Os05g0150000 (Pyridoxal phosphate homeostasis protein), Oryza sativa

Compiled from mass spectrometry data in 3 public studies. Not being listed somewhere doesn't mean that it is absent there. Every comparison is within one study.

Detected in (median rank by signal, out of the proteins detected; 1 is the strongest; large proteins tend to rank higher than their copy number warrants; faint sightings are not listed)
• shoot (Oryza sativa with Rhizoctonia solani) — no. 2200 of 4300 (1 study)
• shoot — no. 2200 of 4300 (1 study)
• leaf — no. 4000 of 8200 (2 studies, 2800 to 5200)